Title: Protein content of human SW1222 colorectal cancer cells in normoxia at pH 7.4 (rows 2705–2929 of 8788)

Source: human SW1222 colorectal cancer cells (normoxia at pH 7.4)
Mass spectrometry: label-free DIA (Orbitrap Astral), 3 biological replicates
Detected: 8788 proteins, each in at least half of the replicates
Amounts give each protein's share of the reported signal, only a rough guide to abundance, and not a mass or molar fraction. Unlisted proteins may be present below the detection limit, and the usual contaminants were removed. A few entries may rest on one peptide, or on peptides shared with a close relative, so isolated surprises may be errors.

NIT1 Deaminated glutathione amidase [Q86X76] [34 ppm]
INF2 Inverted formin-2 [Q27J81] [34 ppm]
NDRG1 Protein NDRG1 [Q92597] [34 ppm]
VPS52 Vacuolar protein sorting-associated protein 52 homolog [Q8N1B4] [34 ppm]
QRICH1 Transcriptional regulator QRICH1 [Q2TAL8] [34 ppm]
MRPL35 Large ribosomal subunit protein bL35m [Q9NZE8] [34 ppm]
GRK2 Beta-adrenergic receptor kinase 1 [P25098] [34 ppm]
LEMD3 Inner nuclear membrane protein Man1 [Q9Y2U8] [34 ppm]
CPSF2 Cleavage and polyadenylation specificity factor subunit 2 [Q9P2I0] [34 ppm]
VAMP3 Vesicle-associated membrane protein 3 [Q15836] [34 ppm]
AARSD1 Alanyl-tRNA editing protein Aarsd1 [Q9BTE6] [34 ppm]
PHF6 PHD finger protein 6 [Q8IWS0] [34 ppm]
RRP7A Ribosomal RNA-processing protein 7 homolog A [Q9Y3A4] [34 ppm]
GEMIN2 Gem-associated protein 2 [O14893] [34 ppm]
EMC4 ER membrane protein complex subunit 4 [Q5J8M3] [34 ppm]
DDX51 ATP-dependent RNA helicase DDX51 [Q8N8A6] [34 ppm]
BLOC1S3 Biogenesis of lysosome-related organelles complex 1 subunit 3 [Q6QNY0] [34 ppm]
UBE2Z Ubiquitin-conjugating enzyme E2 Z [Q9H832] [34 ppm]
ATXN10 Ataxin-10 [Q9UBB4] [34 ppm]
FKBP15 FK506-binding protein 15 [Q5T1M5] [34 ppm]
NKRF NF-kappa-B-repressing factor [O15226] [34 ppm]
NT5C2 Cytosolic purine 5'-nucleotidase [P49902] [34 ppm]
SMAP Small acidic protein [O00193] [34 ppm]
ARID1B AT-rich interactive domain-containing protein 1B [Q8NFD5] [34 ppm]
C2CD5 C2 domain-containing protein 5 [Q86YS7] [34 ppm]
GOLGA5 Golgin subfamily A member 5 [Q8TBA6] [34 ppm]
MTA1 Metastasis-associated protein MTA1 [Q13330] [34 ppm]
CCNT1 Cyclin-T1 [O60563] [34 ppm]
TATDN1 Deoxyribonuclease TATDN1 [Q6P1N9] [34 ppm]
TTF2 Transcription termination factor 2 [Q9UNY4] [33 ppm]
MINK1 Misshapen-like kinase 1 [Q8N4C8] [33 ppm]
MAOA Amine oxidase [flavin-containing] A [P21397] [33 ppm]
FOXK1 Forkhead box protein K1 [P85037] [33 ppm]
REXO2 Oligoribonuclease, mitochondrial [Q9Y3B8] [33 ppm]
ATP6V1C1 V-type proton ATPase subunit C 1 [P21283] [33 ppm]
GOLPH3 Golgi phosphoprotein 3 [Q9H4A6] [33 ppm]
RDH14 Retinol dehydrogenase 14 [Q9HBH5] [33 ppm]
PLEK2 Pleckstrin-2 [Q9NYT0] [33 ppm]
ATP6V0D1 V-type proton ATPase subunit d 1 [P61421] [33 ppm]
AGL Glycogen debranching enzyme [P35573] [33 ppm]
ZDHHC9 Palmitoyltransferase ZDHHC9 [Q9Y397] [33 ppm]
PRPSAP1 Phosphoribosyl pyrophosphate synthase-associated protein 1 [Q14558] [33 ppm]
ACYP1 Acylphosphatase-1 [P07311] [33 ppm]
CDV3 Protein CDV3 homolog [Q9UKY7] [33 ppm]
SH3BP4 SH3 domain-binding protein 4 [Q9P0V3] [33 ppm]
PTPN1 Tyrosine-protein phosphatase non-receptor type 1 [P18031] [33 ppm]
GPT2 Alanine aminotransferase 2 [Q8TD30] [33 ppm]
NOL9 Polynucleotide 5'-hydroxyl-kinase NOL9 [Q5SY16] [33 ppm]
UTP15 U3 small nucleolar RNA-associated protein 15 homolog [Q8TED0] [33 ppm]
MICOS13 MICOS complex subunit MIC13 [Q5XKP0] [33 ppm]
SIRT5 NAD-dependent protein deacylase sirtuin-5, mitochondrial [Q9NXA8] [33 ppm]
CSNK2A1 Casein kinase II subunit alpha [P68400] [33 ppm]
SNAP23 Synaptosomal-associated protein 23 [O00161] [33 ppm]
SRA1 Steroid receptor RNA activator 1 [Q9HD15] [33 ppm]
CREBBP CREB-binding protein [Q92793] [33 ppm]
COQ9 Ubiquinone biosynthesis protein COQ9, mitochondrial [O75208] [33 ppm]
DMD Dystrophin [P11532] [33 ppm]
CKS1B Cyclin-dependent kinases regulatory subunit 1 [P61024] [33 ppm]
CDC23 Cell division cycle protein 23 homolog [Q9UJX2] [33 ppm]
TWF2 Twinfilin-2 [Q6IBS0] [33 ppm]
PRKCA Protein kinase C alpha type [P17252] [33 ppm]
GPX1 Glutathione peroxidase 1 [P07203] [33 ppm]
SKIC2 Superkiller complex protein 2 [Q15477] [33 ppm]
ATAD2 ATPase family AAA domain-containing protein 2 [Q6PL18] [33 ppm]
PHIP PH-interacting protein [Q8WWQ0] [33 ppm]
PPP2R1B Serine/threonine-protein phosphatase 2A 65 kDa regulatory subunit A beta isoform [P30154] [33 ppm]
TUT7 Terminal uridylyltransferase 7 [Q5VYS8] [33 ppm]
PCBP3 Poly(rC)-binding protein 3 [P57721] [33 ppm]
NDRG2 Protein NDRG2 [Q9UN36] [33 ppm]
DCK Deoxycytidine kinase [P27707] [33 ppm]
CCDC97 Coiled-coil domain-containing protein 97 [Q96F63] [33 ppm]
PHF14 PHD finger protein 14 [O94880] [33 ppm]
ENTPD5 Nucleoside diphosphate phosphatase ENTPD5 [O75356] [33 ppm]
RCN2 Reticulocalbin-2 [Q14257] [33 ppm]
D2HGDH D-2-hydroxyglutarate dehydrogenase, mitochondrial [Q8N465] [33 ppm]
NAA25 N-alpha-acetyltransferase 25, NatB auxiliary subunit [Q14CX7] [33 ppm]
RBM10 RNA-binding protein 10 [P98175] [33 ppm]
GOLGA4 Golgin subfamily A member 4 [Q13439] [33 ppm]
CRELD2 Protein disulfide isomerase CRELD2 [Q6UXH1] [33 ppm]
MPST 3-mercaptopyruvate sulfurtransferase [P25325] [32 ppm]
CPSF1 Cleavage and polyadenylation specificity factor subunit 1 [Q10570] [32 ppm]
MAPK3 Mitogen-activated protein kinase 3 [P27361] [32 ppm]
RAB3D Ras-related protein Rab-3D [O95716] [32 ppm]
IVNS1ABP Influenza virus NS1A-binding protein [Q9Y6Y0] [32 ppm]
L1RE1 LINE-1 retrotransposable element ORF1 protein [Q9UN81] [32 ppm]
FAM83B Protein FAM83B [Q5T0W9] [32 ppm]
NOP9 Nucleolar protein 9 [Q86U38] [32 ppm]
PSMG3 Proteasome assembly chaperone 3 [Q9BT73] [32 ppm]
GATAD2B Transcriptional repressor p66-beta [Q8WXI9] [32 ppm]
WDR70 WD repeat-containing protein 70 [Q9NW82] [32 ppm]
CDKN2AIP CDKN2A-interacting protein [Q9NXV6] [32 ppm]
PTPN23 Tyrosine-protein phosphatase non-receptor type 23 [Q9H3S7] [32 ppm]
PDF Peptide deformylase, mitochondrial [Q9HBH1] [32 ppm]
SNUPN Snurportin-1 [O95149] [32 ppm]
TACC2 Transforming acidic coiled-coil-containing protein 2 [O95359] [32 ppm]
STAT5B Signal transducer and activator of transcription 5B [P51692] [32 ppm]
MTFP1 Mitochondrial fission process protein 1 [Q9UDX5] [32 ppm]
DPH5 Diphthine methyl ester synthase [Q9H2P9] [32 ppm]
CLASP2 CLIP-associating protein 2 [O75122] [32 ppm]
ZNF280C Zinc finger protein 280C [Q8ND82] [32 ppm]
IL18 Interleukin-18 [Q14116] [32 ppm]
STK4 Serine/threonine-protein kinase 4 [Q13043] [32 ppm]
NMD3 60S ribosomal export protein NMD3 [Q96D46] [32 ppm]
NSUN5 28S rRNA (cytosine-C(5))-methyltransferase [Q96P11] [32 ppm]
HOOK2 Protein Hook homolog 2 [Q96ED9] [32 ppm]
AACS Acetoacetyl-CoA synthetase [Q86V21] [32 ppm]
NBN Nibrin [O60934] [32 ppm]
CAPN7 Calpain-7 [Q9Y6W3] [32 ppm]
AUH Methylglutaconyl-CoA hydratase, mitochondrial [Q13825] [32 ppm]
TCF12 Transcription factor 12 [Q99081] [32 ppm]
ASPSCR1 Tether containing UBX domain for GLUT4 [Q9BZE9] [32 ppm]
PARP4 Protein mono-ADP-ribosyltransferase PARP4 [Q9UKK3] [32 ppm]
XPO7 Exportin-7 [Q9UIA9] [32 ppm]
ARFIP1 Arfaptin-1 [P53367] [32 ppm]
CTU2 Cytoplasmic tRNA 2-thiolation protein 2 [Q2VPK5] [32 ppm]
ELOB Elongin-B [Q15370] [32 ppm]
GMPPB Mannose-1-phosphate guanylyltransferase catalytic subunit beta [Q9Y5P6] [32 ppm]
ARFGAP3 ADP-ribosylation factor GTPase-activating protein 3 [Q9NP61] [32 ppm]
SERPINB5 Serpin B5 [P36952] [32 ppm]
KDM2A Lysine-specific demethylase 2A [Q9Y2K7] [32 ppm]
CD276 CD276 antigen [Q5ZPR3] [32 ppm]
EXOC8 Exocyst complex component 8 [Q8IYI6] [32 ppm]
PKN2 Serine/threonine-protein kinase N2 [Q16513] [32 ppm]
GNAI2 Guanine nucleotide-binding protein G(i) subunit alpha-2 [P04899] [32 ppm]
SRXN1 Sulfiredoxin-1 [Q9BYN0] [32 ppm]
ZBTB8OS Protein archease [Q8IWT0] [31 ppm]
TEAD1 Transcriptional enhancer factor TEF-1 [P28347] [31 ppm]
PSMD10 26S proteasome non-ATPase regulatory subunit 10 [O75832] [31 ppm]
TAB1 TGF-beta-activated kinase 1 and MAP3K7-binding protein 1 [Q15750] [31 ppm]
ZNG1A Zinc-regulated GTPase metalloprotein activator 1A [Q9BRT8] [31 ppm]
GALK1 Galactokinase [P51570] [31 ppm]
AHCTF1 Protein ELYS [Q8WYP5] [31 ppm]
FAHD2A Oxaloacetate tautomerase FAHD2A, mitochondrial [Q96GK7] [31 ppm]
CDK2 Cyclin-dependent kinase 2 [P24941] [31 ppm]
PNKP Bifunctional polynucleotide phosphatase/kinase [Q96T60] [31 ppm]
NUP107 Nuclear pore complex protein Nup107 [P57740] [31 ppm]
FLOT2 Flotillin-2 [Q14254] [31 ppm]
RPP30 Ribonuclease P protein subunit p30 [P78346] [31 ppm]
AOC1 Diamine oxidase [copper-containing] [P19801] [31 ppm]
PTGFRN Prostaglandin F2 receptor negative regulator [Q9P2B2] [31 ppm]
EGFR Epidermal growth factor receptor [P00533] [31 ppm]
MBD3 Methyl-CpG-binding domain protein 3 [O95983] [31 ppm]
HTT Huntingtin [P42858] [31 ppm]
KANK1 KN motif and ankyrin repeat domain-containing protein 1 [Q14678] [31 ppm]
STRN4 Striatin-4 [Q9NRL3] [31 ppm]
GAK Cyclin-G-associated kinase [O14976] [31 ppm]
HDAC3 Histone deacetylase 3 [O15379] [31 ppm]
ECSIT Evolutionarily conserved signaling intermediate in Toll pathway, mitochondrial [Q9BQ95] [31 ppm]
PPP1R8 Nuclear inhibitor of protein phosphatase 1 [Q12972] [31 ppm]
PTPRF Receptor-type tyrosine-protein phosphatase F [P10586] [31 ppm]
ATOX1 Copper transport protein ATOX1 [O00244] [31 ppm]
BABAM2 BRISC and BRCA1-A complex member 2 [Q9NXR7] [31 ppm]
ISCA1 Iron-sulfur cluster assembly 1 homolog, mitochondrial [Q9BUE6] [31 ppm]
NEO1 Neogenin [Q92859] [31 ppm]
NFKBIB NF-kappa-B inhibitor beta [Q15653] [31 ppm]
PLBD2 Putative phospholipase B-like 2 [Q8NHP8] [31 ppm]
WBP2 WW domain-binding protein 2 [Q969T9] [31 ppm]
PRKCI Protein kinase C iota type [P41743] [31 ppm]
ELOA Elongin-A [Q14241] [31 ppm]
PLPBP Pyridoxal phosphate homeostasis protein [O94903] [31 ppm]
HCCS Holocytochrome c-type synthase [P53701] [31 ppm]
COPG2 Coatomer subunit gamma-2 [Q9UBF2] [31 ppm]
NUP133 Nuclear pore complex protein Nup133 [Q8WUM0] [31 ppm]
PPFIA1 Liprin-alpha-1 [Q13136] [31 ppm]
GSTK1 Glutathione S-transferase kappa 1 [Q9Y2Q3] [31 ppm]
GTF3C1 General transcription factor 3C polypeptide 1 [Q12789] [31 ppm]
FSCN1 Fascin [Q16658] [31 ppm]
ZKSCAN1 Zinc finger protein with KRAB and SCAN domains 1 [P17029] [31 ppm]
DPYSL3 Dihydropyrimidinase-related protein 3 [Q14195] [31 ppm]
SLC39A14 Metal cation symporter ZIP14 [Q15043] [31 ppm]
KIFC1 Kinesin-like protein KIFC1 [Q9BW19] [31 ppm]
AKR7A3 Aldo-keto reductase family 7 member A3 [O95154] [31 ppm]
AKT1S1 Proline-rich AKT1 substrate 1 [Q96B36] [31 ppm]
BLM RecQ-like DNA helicase BLM [P54132] [31 ppm]
ACOX1 Peroxisomal acyl-coenzyme A oxidase 1 [Q15067] [31 ppm]
HDHD5 Haloacid dehalogenase-like hydrolase domain-containing 5 [Q9BXW7] [30 ppm]
FN3K Fructosamine-3-kinase [Q9H479] [30 ppm]
VPS53 Vacuolar protein sorting-associated protein 53 homolog [Q5VIR6] [30 ppm]
DPM3 Dolichol-phosphate mannosyltransferase subunit 3 [Q9P2X0] [30 ppm]
ARMC10 Armadillo repeat-containing protein 10 [Q8N2F6] [30 ppm]
ARRB1 Beta-arrestin-1 [P49407] [30 ppm]
RPS19BP1 Active regulator of SIRT1 [Q86WX3] [30 ppm]
AP1G1 AP-1 complex subunit gamma-1 [O43747] [30 ppm]
SEC62 Translocation protein SEC62 [Q99442] [30 ppm]
PRDM15 PR domain zinc finger protein 15 [P57071] [30 ppm]
LLGL2 LLGL scribble cell polarity complex component 2 [Q6P1M3] [30 ppm]
ABHD10 Palmitoyl-protein thioesterase ABHD10, mitochondrial [Q9NUJ1] [30 ppm]
PPP1R1B Protein phosphatase 1 regulatory subunit 1B [Q9UD71] [30 ppm]
NUP58 Nucleoporin p58/p45 [Q9BVL2] [30 ppm]
PROSER1 Proline and serine-rich protein 1 [Q86XN7] [30 ppm]
SREK1 Splicing regulatory glutamine/lysine-rich protein 1 [Q8WXA9] [30 ppm]
NSUN4 5-cytosine rRNA methyltransferase NSUN4 [Q96CB9] [30 ppm]
PGM2 Phosphopentomutase [Q96G03] [30 ppm]
SLC7A6OS Probable RNA polymerase II nuclear localization protein SLC7A6OS [Q96CW6] [30 ppm]
PIGG GPI ethanolamine phosphate transferase 2, catalytic subunit [Q5H8A4] [30 ppm]
FAM98A Protein FAM98A [Q8NCA5] [30 ppm]
KCTD3 BTB/POZ domain-containing protein KCTD3 [Q9Y597] [30 ppm]
POGLUT1 Protein O-glucosyltransferase 1 [Q8NBL1] [30 ppm]
TAF7 Transcription initiation factor TFIID subunit 7 [Q15545] [30 ppm]
POM121C Nuclear envelope pore membrane protein POM 121C [A8CG34] [30 ppm]
TGFBRAP1 Transforming growth factor-beta receptor-associated protein 1 [Q8WUH2] [30 ppm]
MYH10 Myosin-10 [P35580] [30 ppm]
FAM91A1 Protein FAM91A1 [Q658Y4] [30 ppm]
CUTA Protein CutA [O60888] [30 ppm]
WDR48 WD repeat-containing protein 48 [Q8TAF3] [30 ppm]
MRPL50 Large ribosomal subunit protein mL50 [Q8N5N7] [30 ppm]
ARL6IP1 ADP-ribosylation factor-like protein 6-interacting protein 1 [Q15041] [30 ppm]
SMAD4 Mothers against decapentaplegic homolog 4 [Q13485] [30 ppm]
THOC1 THO complex subunit 1 [Q96FV9] [30 ppm]
SLC35B2 Adenosine 3'-phospho 5'-phosphosulfate transporter 1 [Q8TB61] [30 ppm]
TXLNG Gamma-taxilin [Q9NUQ3] [30 ppm]
TSSC4 U5 small nuclear ribonucleoprotein TSSC4 [Q9Y5U2] [30 ppm]
METTL18 Histidine protein methyltransferase 1 homolog [O95568] [30 ppm]
RPP25 Ribonuclease P protein subunit p25 [Q9BUL9] [30 ppm]
SEPTIN8 Septin-8 [Q92599] [30 ppm]
NFIB Nuclear factor 1 B-type [O00712] [30 ppm]
KNSTRN Small kinetochore-associated protein [Q9Y448] [30 ppm]
SLC38A5 Sodium-coupled neutral amino acid transporter 5 [Q8WUX1] [30 ppm]
TAMM41 Phosphatidate cytidylyltransferase, mitochondrial [Q96BW9] [30 ppm]
RWDD2B RWD domain-containing protein 2B [P57060] [30 ppm]
VPS36 Vacuolar protein-sorting-associated protein 36 [Q86VN1] [30 ppm]
EIF2B3 Translation initiation factor eIF2B subunit gamma [Q9NR50] [30 ppm]
DHFR Dihydrofolate reductase [P00374] [30 ppm]
ZNF687 Zinc finger protein 687 [Q8N1G0] [30 ppm]
SRRM1 Serine/arginine repetitive matrix protein 1 [Q8IYB3] [30 ppm]